== LETMD1, LETM1 domain-containing protein 1 in Homo sapiens ==

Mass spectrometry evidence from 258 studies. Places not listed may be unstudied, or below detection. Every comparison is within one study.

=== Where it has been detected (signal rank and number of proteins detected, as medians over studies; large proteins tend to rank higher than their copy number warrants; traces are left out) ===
2-cell embryo | rank 1000 of 6100 (1 study)
germinal vesicle oocytes | rank 1200 of 6000 (1 study)
adrenal gland | rank 2100 of 6300 (3 studies, 1900 to 3400)
temporal artery | rank 1700 of 4200 (1 study)
sperm | rank 2000 of 5000 (5 studies, 1200 to 2700)
occipital artery | rank 1800 of 4200 (1 study)
skin tumor | rank 2400 of 6500 (1 study)
adipocytes | rank 1900 of 3700 (2 studies, 1700 to 2100)
hippocampus | rank 2300 of 5300 (1 study)
Merkel cell carcinoma xenograft tumor (Homo sapiens with Mus musculus) | rank 3300 of 11000 (1 study)
jejunal enterocytes | rank 2500 of 6200 (1 study)
CA1 region of hippocampus | rank 2400 of 5300 (1 study)
primary hepatocytes | rank 2500 of 5400 (2 studies, 2300 to 2600)
hepatocytes | rank 2200 of 4300 (6 studies, 1500 to 2600)
left ventricle | rank 2700 of 6200 (3 studies, 2500 to 3500)
myocardium | rank 2700 of 6000 (1 study)
iPSC-derived astrocytes | rank 2700 of 6000 (2 studies, 2200 to 3200)
Flp-In T-REx 293 cells | rank 3300 of 8300 (1 study)
KYSE-270 cells | rank 3300 of 8300 (1 study)
OVSAHO cells | rank 2600 of 5000 (1 study)
substantia nigra | rank 2700 of 5200 (1 study)
liver spheroids | rank 2900 of 5900 (1 study)
brain | rank 2600 of 4700 (3 studies, 1400 to 3100)
blastocyst | rank 2900 of 5800 (1 study)
colorectal cancer organoids | rank 3000 of 6200 (1 study)
temporal cortex | rank 2700 of 4800 (2 studies, 2500 to 2900)
CD4+ T cells | rank 3400 of 7700 (2 studies, 2200 to 4600)
intestinal organoid monolayers (Homo sapiens with microbial community) | rank 3100 of 6300 (1 study)
UM-UC-3 cells | rank 2800 of 5200 (1 study)
hepatocyte spheroids | rank 2300 of 3700 (1 study)
thoracic aorta | rank 3200 of 6800 (1 study)
white matter | rank 3200 of 6900 (1 study)
dentate gyrus | rank 2800 of 4900 (1 study)
T47D cells | rank 3000 of 5600 (1 study)
parietal cortex | rank 2400 of 3700 (1 study)
frontal cortex | rank 2400 of 3700 (1 study)
MV4-11 cells | rank 3500 of 7400 (3 studies, 1100 to 5000)
prefrontal cortex | rank 3700 of 8500 (1 study)
synovial membrane | rank 3400 of 7000 (1 study)
BE(2)-C cells | rank 3500 of 7400 (1 study)
heart left ventricle | rank 3400 of 6800 (2 studies, 3000 to 3700)
22Rv1 cells | rank 3100 of 5600 (4 studies, 2800 to 3500)
iPSC-derived neurons | rank 3700 of 8100 (3 studies, 3000 to 5700)
temporal lobe | rank 2600 of 3800 (1 study)
heart | rank 2800 of 4300 (2 studies)
K562 cells | rank 3600 of 7300 (7 studies, 2500 to 4900)
breast | rank 3700 of 7300 (1 study)
liver | rank 3000 of 4900 (13 studies, middle half 2500 to 3300)
D283 Med cells | rank 4200 of 9600 (1 study)
peripheral blood mononuclear cells | rank 3300 of 5900 (2 studies, 2200 to 4500)
kidney tubulointerstitium | rank 3600 of 6800 (1 study)
HepG2 cells | rank 3800 of 7800 (6 studies, 2500 to 5600)
AMO-1 cells | rank 3200 of 5300 (1 study)
iPSC-derived cardiomyocytes | rank 4100 of 8500 (2 studies, 3500 to 4800)
A673 cells | rank 3600 of 6300 (1 study)
KM12SM cells | rank 3700 of 6700 (1 study)
jejunal mucosa | rank 3600 of 6400 (1 study)
MDA-MB-468 cells | rank 4700 of 11000 (1 study)
RKO cells | rank 3300 of 5200 (1 study)
NCI-H2030 cells | rank 3600 of 6200 (1 study)
soleus muscle | rank 3500 of 5800 (1 study)
HMy2.C1R cells | rank 4100 of 7700 (1 study)
THP-1 cells | rank 3300 of 5100 (2 studies, 2500 to 4100)
PSN1 cells | rank 4400 of 8900 (1 study)
proximal tubular epithelial cells | rank 3700 of 6400 (1 study)
right atrium | rank 3400 of 5300 (1 study)
1321N1 cells | rank 4900 of 11000 (1 study)
Huh7 cells (Homo sapiens with MERS coronavirus) | rank 3900 of 6900 (1 study)
prostate cancer cells | rank 4300 of 8400 (2 studies, 3800 to 4900)
pancreatic islets | rank 3600 of 5800 (2 studies, 2800 to 4400)
cultured cancer cells | rank 4300 of 8300 (1 study)
perirhinal cortex | rank 3300 of 4900 (1 study)
A375R cells | rank 3600 of 5600 (1 study)
KM12C cells | rank 3900 of 6800 (1 study)
cerebral cortex | rank 3500 of 5500 (2 studies, 3500 to 3600)
Panc-1 cells | rank 4100 of 7500 (4 studies, 2800 to 5700)
H460 cells | rank 3900 of 6500 (1 study)
HT-29 cells | rank 4600 of 9100 (3 studies, 1800 to 5500)
hepatic stellate cells | rank 3800 of 6400 (1 study)
Huh7 cells | rank 4000 of 7100 (6 studies, 3000 to 5700)
DAOY cells | rank 4000 of 7000 (1 study)
A375 cells | rank 4300 of 8000 (4 studies, 1600 to 4800)
MIA PaCa-2 cells | rank 4200 of 7700 (2 studies, 3800 to 4600)
cerebral organoids | rank 4200 of 7800 (1 study)
SW620 cells | rank 4100 of 7300 (2 studies, 3700 to 4600)
OV231 cells | rank 4100 of 7200 (1 study)
left atrium | rank 3500 of 5300 (1 study)
transplanted colon organoids | rank 4000 of 6700 (1 study)
Caco-2 cells | rank 3800 of 6000 (2 studies, 3100 to 4500)
kidney cortex | rank 3900 of 6200 (1 study)
PC-3 cells | rank 4300 of 7500 (4 studies, 2900 to 5200)
SW1463 cells | rank 4600 of 8600 (1 study)
COR-L24 cells | rank 4600 of 8500 (1 study)
HL-60 cells | rank 3800 of 5700 (1 study)
SK-N-BE(2) cells | rank 4300 of 7600 (1 study)
colorectal tumor | rank 4500 of 8000 (2 studies, 3400 to 5500)
LS180 cells | rank 5200 of 11000 (1 study)
HEK293T cells | rank 4600 of 8500 (5 studies, 3600 to 5700)
GP2d cells | rank 4100 of 6700 (1 study)
HaCaT cells | rank 4800 of 9000 (2 studies, 4500 to 5000)
LNCaP cells | rank 4100 of 6600 (3 studies, 2600 to 4100)
ML-2 cells | rank 3800 of 5800 (1 study)
midbrain organoids | rank 4000 of 6300 (1 study)
testis | rank 3900 of 5700 (1 study)
interventricular septum | rank 3800 of 5400 (1 study)
Hs 578T cells | rank 3900 of 5800 (1 study)
NCI-H1975 cells | rank 4600 of 7900 (1 study)
mobilized peripheral blood CD34+ cells | rank 4700 of 8300 (1 study)
microglia | rank 4400 of 7200 (1 study)
THP-1 macrophages | rank 3900 of 5600 (1 study)
OVCAR-3 cells | rank 4800 of 8700 (2 studies, 3900 to 5800)
RS4;11 cells | rank 4000 of 5800 (1 study)
MCF-7 cells | rank 4500 of 7400 (5 studies, 4200 to 5000)
KM12 cells | rank 4300 of 6700 (1 study)
T-REx-293 cells | rank 5000 of 8900 (1 study)
U2OS cells | rank 5000 of 8700 (3 studies, 4200 to 6300)
MCF7 and T47D cells | rank 4600 of 7400 (1 study)
iPSC-derived dopaminergic neurons | rank 5100 of 8800 (1 study)
Jurkat cells | rank 5000 of 8300 (2 studies, 4700 to 5200)
leukemic stem/progenitor cells | rank 4800 of 7800 (1 study)
SH-SY5Y cells | rank 5400 of 9500 (2 studies, 4900 to 5800)
SW480 cells | rank 4900 of 7900 (5 studies, 4200 to 5800)
HCT116 cells | rank 5500 of 9900 (2 studies, 5200 to 5800)
melanoma | rank 4700 of 7300 (1 study)
Huh7 cells (Homo sapiens with Severe acute respiratory syndrome coronavirus 2) | rank 4800 of 7600 (1 study)
kidney | rank 4400 of 6400 (1 study)
HT-1080 cells | rank 5200 of 8900 (1 study)
K029A cells | rank 4600 of 6600 (1 study)
293T cells | rank 4900 of 7600 (1 study)
BLM cells | rank 5000 of 7700 (1 study)
HEK293 Flp-In cells | rank 5200 of 8400 (1 study)
iPSC-derived retinal pigment epithelium | rank 4900 of 7600 (1 study)
A549 cells | rank 5100 of 7900 (3 studies, 4700 to 6400)
liver metastasis | rank 4800 of 7000 (1 study)
293T cells (Homo sapiens with Severe acute respiratory syndrome coronavirus 2) | rank 5000 of 7600 (1 study)
RC-K8 cells | rank 5000 of 7800 (1 study)
Ramos cells | rank 4700 of 6800 (1 study)
LP-1 cells | rank 5100 of 8100 (1 study)
valve interstitial cells | rank 5000 of 7600 (1 study)
GSC456 glioblastoma stem cells | rank 4800 of 7000 (1 study)
induced neurons | rank 5000 of 7600 (3 studies, 3500 to 5200)
HAP1 cells | rank 4900 of 7200 (5 studies, 3300 to 5900)
NCI-H660 cells | rank 5700 of 9500 (1 study)
colon organoids | rank 5100 of 7400 (1 study)
A549 cells (Homo sapiens with Influenza A virus) | rank 5500 of 8600 (1 study)
H441 cells | rank 5200 of 7600 (1 study)
lung | rank 5600 of 8800 (1 study)
MDA-MB-231 cells | rank 5800 of 9500 (2 studies, 5800 to 5900)
BT-20 cells | rank 5400 of 8100 (1 study)
iPSC-derived macrophages | rank 5800 of 9100 (1 study)
hippocampal graft (Homo sapiens with Mus musculus) | rank 5300 of 7600 (1 study)
SK-MEL-2 cells | rank 5500 of 8000 (1 study)
OCI-Ly1 cells | rank 5400 of 7900 (1 study)
SK-MEL-147 cells | rank 5500 of 8000 (1 study)
SK-MEL-28 cells | rank 6400 of 11000 (1 study)
TT cells | rank 5600 of 8100 (1 study)
HEK293 cells | rank 5700 of 8200 (7 studies, 3800 to 7200)
induced pluripotent stem cells | rank 5900 of 8800 (2 studies, 5300 to 6500)
DLD-1 cells | rank 6200 of 9300 (2 studies, 6100 to 6400)
kidney tubular epithelial cells | rank 6300 of 9200 (1 study)

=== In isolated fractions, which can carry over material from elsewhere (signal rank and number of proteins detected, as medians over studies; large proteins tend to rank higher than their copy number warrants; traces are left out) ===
cerebral cortex, sarkosyl-insoluble fraction | rank 230 of 1800 (1 study)
angular gyrus, sarkosyl-insoluble fraction | rank 1800 of 7500 (1 study)

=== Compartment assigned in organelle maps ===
mitochondrion | U2OS cells, NCI-H1568 cells, NCI-H1975 cells, NCI-H2009 cells, NCI-H727 cells, Flp-In 293 cells, MRC-5 cells, fibroblasts, liver, HEK293 cells, SGBS adipocytes, iNeurons
mitochondrial membrane | HCC827 cells, MCF7 cells, NCI-H322 cells, U251 cells

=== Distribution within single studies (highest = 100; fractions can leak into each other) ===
T47D cells 100, MDA-MB-157 cells 71, HCC1419 cells 60, SUM149PT cells 53, down to CAL-51 cells 39
hepatocytes 100, Kupffer cells 18, hepatic stellate cells 13
ALL-PO cells 100, CCRF-SB cells 57, COG-LL-394h cells 57, PEER cells 57, down to 380 cells 26
KYSE-270 cells 100, COR-L24 cells 46, TT cells 22, SU.86.86 cells 22
adipocytes 100, white adipose tissue 75, stromal vascular fraction 49
MOLM-16 cells 100, K562 cells 66, NOMO-1 cells 44

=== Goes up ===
22Rv1 prostate cancer cells vs benign RWPE-1 cells, both in MEM [human 22Rv1 prostate cancer cells vs human RWPE-1 benign prostate epithelial cells]: 2-fold (n=3)
bleomycin (60 ug/mL, 72 h) vs DMSO control [human A549 lung adenocarcinoma cells]: 1.6-fold (n=5)
adrenocortical tumour vs normal adrenal tissue [adrenal gland tissue from children]: 1.5-fold (n=32)
osteogenic induction for 14 days vs growth medium (day 0), mock control cells [human ASC/TERT1 adipose-derived mesenchymal stem cells carrying an empty vector]: 4.7-fold (n=3)
adipogenic differentiation (14 days) vs undifferentiated [human bone marrow-derived mesenchymal stromal cells expanded in culture]: 3-fold (n=5)
cortical organoids (IDMA medium) vs undifferentiated iPSCs [10-week cortical organoids differentiated from human induced pluripotent stem cells vs human induced pluripotent stem cells (UCLiOO017-A-1 line)]: quantified only in IDMA organoid (n=3)
cortical organoids (BrainPhys medium) vs undifferentiated iPSCs [10-week cortical organoids differentiated from human induced pluripotent stem cells vs human induced pluripotent stem cells (UCLiOO017-A-1 line)]: quantified only in BrainPhys organoid (n=3)
rosiglitazone vs solvent control [adipocytes differentiated in culture from stromal vascular fraction cells of human subcutaneous adipose tissue]: 8.2-fold (n=7)
NUP58 hypomorphic mutant clones vs empty vector control, both early passage [human HAP1 cells]: 1.4-fold (n=3)
TGFB1 (10 ng/mL, 48 h) vs untreated [human HCCLM3 hepatocellular carcinoma cells]: 1.6-fold (n=3)
auxin-induced UPF1 depletion (12 h) vs DMSO [human HCT116 cells with auxin-inducible degron-tagged UPF1]: 1.5-fold (n=3)
AAV5 triple transfection (72 h) vs mock transfection [human FreeStyle 293-F (HEK293) suspension cells]: 2.9-fold (n=3)
FLAG-UPF3A overexpression vs wild type [human HEK293 cells]: quantified only in UPF3A overexpression (n=4)
YME1L siRNA vs control siRNA, in wild type [mitochondria isolated from human HEK293 cells]: 1.5-fold (n=3)
MFN2-FLAG re-expression vs MFN2 knockout [human HEK293 cells]: 1.5-fold (n=5)
ATP5F1B knockout vs wild type [human HEK293 cells]: 1.7-fold (n=3)
hypoxia (1% O2, 1 week) vs normoxia (21% O2) [human HEK293 wild-type cells]: 2.9-fold (n=3)
HCMV infection (72 h) vs mock, in wild-type cells [human HFF-1 foreskin fibroblasts]: 1.8-fold (n=4)
HCMV infection (72 h) vs mock, in ZAP knockout cells [human HFF-1 foreskin fibroblasts]: 1.6-fold (n=4)
venetoclax-azacitidine resistant subline vs parental [human HL-60 acute myeloid leukemia cells]: 2.2-fold (n=4)
PHD2 and GSTP1 double knockout vs control [human HT29 colorectal cancer cells]: 2.5-fold (n=3)
50 µM mitragynine (24 h) vs DMSO vehicle [human HT-29 colorectal adenocarcinoma cells]: 1.6-fold (n=5)
replicative senescent vs proliferative [NP-40-insoluble fraction of human IMR90 lung fibroblasts]: 1.6-fold (n=4)
replicative senescent vs proliferative, both ATP-supplemented [NP-40-insoluble fraction of human IMR90 lung fibroblasts]: 1.5-fold (n=4)
induced hepatocytes vs iPSCs, both control [induced hepatocytes differentiated from human iPSCs in culture vs human induced pluripotent stem cells]: 2.4-fold (n=5)
Ngn2-induced neurons (18 days) vs hiPSCs [human hiPSC-derived Ngn2-induced neurons vs human hiPSCs]: 12-fold (n=2)
day 7 of neuronal induction vs undifferentiated iPSCs [human iPSC-derived cells carrying doxycycline-inducible NGN2, cultured feeder-free]: 4.9-fold (n=3)
day 14 of neuronal induction vs undifferentiated iPSCs [human iPSC-derived cells carrying doxycycline-inducible NGN2, cultured feeder-free]: 6.7-fold (n=3)
day 17 of differentiation vs day 0 [human induced pluripotent stem cells differentiated into keratinocytes in culture]: 2-fold (n=5)
day 3 of neuronal differentiation vs undifferentiated iPSCs [human KOLF2.1J iPSCs differentiated into neurons in culture]: 2.8-fold (n=5)
day 7 of neuronal differentiation vs undifferentiated iPSCs [human KOLF2.1J iPSCs differentiated into neurons in culture]: 5.4-fold (n=5)
day 10 of neuronal differentiation vs undifferentiated iPSCs [human KOLF2.1J iPSCs differentiated into neurons in culture]: 5.5-fold (n=5)
day 14 of neuronal differentiation vs undifferentiated iPSCs [human KOLF2.1J iPSCs differentiated into neurons in culture]: 8-fold (n=5); this study has 2 more such comparisons
day 13 of differentiation vs day 0 iPSCs [human Ff-I01 iPSCs differentiated into hepatocyte-like cells in 2D culture]: 2-fold (n=3)
day 17 of differentiation vs day 0 iPSCs [human Ff-I01 iPSCs differentiated into hepatocyte-like cells in 2D culture]: 4.2-fold (n=2)
day 21 of differentiation vs day 0 iPSCs [human Ff-I01 iPSCs differentiated into hepatocyte-like cells in 2D culture]: 3.7-fold (n=3)
chronic BRAF-inhibitor resistant vs parental, both DMSO-treated [human K029A melanoma cells]: 1.6-fold (n=3)
imatinib-resistant ImR vs parental K562, both drug-free [human K562 chronic myeloid leukemia cells and their imatinib-resistant derivative ImR]: 1.6-fold (n=4)
hepatocellular carcinoma vs intrahepatic cholangiocarcinoma on normal liver [fresh-frozen tumour tissue from patients with liver or bile duct cancers]: 2.6-fold (n=6)
LNCaP prostate cancer cells vs benign RWPE-1 cells, both in MEM [human LNCaP prostate cancer cells vs human RWPE-1 benign prostate epithelial cells]: 2.4-fold (n=3)
tamoxifen-resistant (TAMR) vs parental, both serum-starved and unstimulated [human MCF7 breast cancer cells]: 1.8-fold (n=3)
palbociclib (7 days) vs DMSO, in serum-containing medium [human MDA-MB-231 breast cancer cells]: 1.8-fold (n=2)
palbociclib (7 days) vs DMSO, serum-free medium for the last 24 h [human MDA-MB-231 breast cancer cells]: 1.6-fold (n=3)
PRLX-93936 (500 nM, 10 h) vs DMSO [human PANC-1 pancreatic cancer cells]: 1.7-fold (n=3)
500 nM brequinar (7 days) vs DMSO [human PaTu-8902 pancreatic cancer cells]: 1.4-fold (n=3)
5 uM brequinar (7 days) vs DMSO [human PaTu-8902 pancreatic cancer cells]: 1.4-fold (n=3)
long-term zinc treatment vs untreated [human PC-3 prostate cancer cells]: 1.6-fold (n=3)
palbociclib 6 days vs 2 days [human RPE1 cells arrested in G1 with palbociclib]: 1.5-fold (n=3)
differentiated vs undifferentiated, wild type [human SH-SY5Y neuroblastoma cells]: quantified only in Diff WT (n=3)
retinoic acid in 10% FBS for 6 days vs undifferentiated [human SH-SY5Y neuroblastoma cells]: 3.1-fold (n=3)
differentiation for 10 days vs undifferentiated, wild type [human SH-SY5Y neuroblastoma cells]: 2.3-fold (n=3)
day 60 vs day 40 [intact dorsal forebrain-enriched telencephalic organoids grown from human H9 embryonic stem cells]: 1.3-fold (n=3)
day 90 vs day 60 [intact dorsal forebrain-enriched telencephalic organoids grown from human H9 embryonic stem cells]: 1.3-fold (n=3)
PMA-differentiated M0 macrophages vs undifferentiated THP-1 monocytes [PMA-differentiated human THP-1 macrophages vs human THP-1 cells]: 4.5-fold (n=3)
temozolomide for 6 days vs untreated [human U251 glioblastoma cells under continuous temozolomide treatment]: 1.7-fold (n=5)
temozolomide for 10 days vs untreated [human U251 glioblastoma cells under continuous temozolomide treatment]: 1.8-fold (n=5)
temozolomide for 13 days vs untreated [human U251 glioblastoma cells under continuous temozolomide treatment]: 1.6-fold (n=5)
TBXT-inhibiting DARPin D4 vs control DARPin E3_5, both with non-targeting sgRNA [human UM-Chor1 chordoma cells expressing Cas9]: 2.5-fold (n=3)
TBXT-inhibiting DARPin D4 vs control DARPin E3_5, both with IGFBP3 knockout [human UM-Chor1 chordoma cells expressing Cas9]: 2.1-fold (n=3)
TA shRNA knockdown vs no knockdown, both with doxycycline for 9 days [human WaGa Merkel cell carcinoma cells]: 2.3-fold (n=3)
TA shRNA knockdown vs wild type (10 days) [human WaGa Merkel cell carcinoma cells]: 2.1-fold (n=3)
aging vs control [human WI-38 fibroblast cells]: 1.9-fold

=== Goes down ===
EBV infection (2 days) vs uninfected [primary B cells isolated from human peripheral blood and cultured]: 1.5-fold (n=3)
EBV infection (4 days) vs uninfected [primary B cells isolated from human peripheral blood and cultured]: 1.4-fold (n=3)
EBV infection (7 days) vs uninfected [primary B cells isolated from human peripheral blood and cultured]: 1.5-fold (n=3)
triple-negative breast tumor vs matched adjacent non-tumor tissue [surgically resected breast tissue from patients with triple-negative breast cancer]: 1.5-fold (n=9)
3D culture vs 2D culture [human C3A hepatocellular carcinoma cells]: 1.5-fold (n=3)
CB039 (24 h) vs DMSO [human HCT-116 colon cancer cells]: 1.5-fold (n=4)
CB093 (24 h) vs DMSO [human HCT-116 colon cancer cells]: 1.6-fold (n=4)
indisulam (24 h) vs DMSO [human HCT116 cells]: 5.3-fold (n=6)
MFN2 knockout vs wild type [human HEK293 cells]: 1.7-fold (n=5)
CL1-5 cell line vs CL1-0 cell line [membrane proteins from human lung adenocarcinoma cell lines]: 1.8-fold (n=3)
wild-type COX4I1 cDNA vs empty vector [mitochondria isolated from COX4I1-knockout human MOLM-13 leukemia cells]: 1.4-fold (n=3)
JNJ-64619178 plus indisulam (96 h) vs DMSO [human PSN1 pancreatic cancer cells]: 3.1-fold (n=8)
48 h after enzymatic dissociation vs undissociated monolayer [human induced pluripotent stem cell-derived retinal pigment epithelium monolayers]: 1.3-fold (n=3)

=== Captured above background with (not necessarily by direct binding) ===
NDUFA9 pull-down vs mitochondrial-targeted control, empty vector, DMSO [streptavidin pull-downs of mitochondrial fractions from human cultured cells expressing TurboID (BF) fusions]: 4.5-fold (n=3)
SLC12A6 pull-down vs GFP-SH control pull-down [Strep-Tactin pull-downs from human HEK293 cells with doxycycline-induced tagged protein expression]: 25-fold (n=2)
AFG3L2-His pull-down vs cells without His-tagged bait [anti-His pull-downs from human HEK293T Flp-In T-REx cells after DSP cross-linking and digitonin lysis]: 12-fold (n=4)
AFG3L2 E408Q-His pull-down vs cells without His-tagged bait [anti-His pull-downs from human HEK293T Flp-In T-REx cells after DSP cross-linking and digitonin lysis]: 9.1-fold (n=4)
673A-Ald probe pull-down vs DMSO no-probe control [streptavidin pull-downs from human cells with doxycycline-induced NRAS Q61R expression after 14 days of senescence induction]: 3.3-fold (n=4)
NS4B BioID vs negative control [BioID proximity-labelled proteins from human T-REx HEK293 cells]: 7.6-fold (n=4)

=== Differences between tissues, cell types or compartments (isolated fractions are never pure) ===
primary adipocytes vs stromal vascular fraction [Homo sapiens]: 2.1-fold higher (n=7)
density fraction 7 (mitochondria-enriched EVs) vs fraction 4 (endo-lysosomal-enriched EVs) [extracellular vesicles isolated by density gradient from postmortem brain tissue of individuals with Alzheimer's disease]: 6.2-fold higher (n=8)
nucleus vs cytosol, resting cells [Homo sapiens CD4+ T cells]: 2.9-fold higher (n=3)
membrane/organelle fraction vs cytosol, resting cells [Homo sapiens CD4+ T cells]: 3.2-fold higher (n=3)
hepatic stellate cells vs hepatocytes [Homo sapiens]: 5.1-fold lower (n=3)
liver sinusoidal endothelial cells vs hepatocytes [Homo sapiens]: quantified only in Hepatocytes (n=3)
whole adipose tissue vs stromal vascular fraction [Homo sapiens]: 1.6-fold higher (n=7)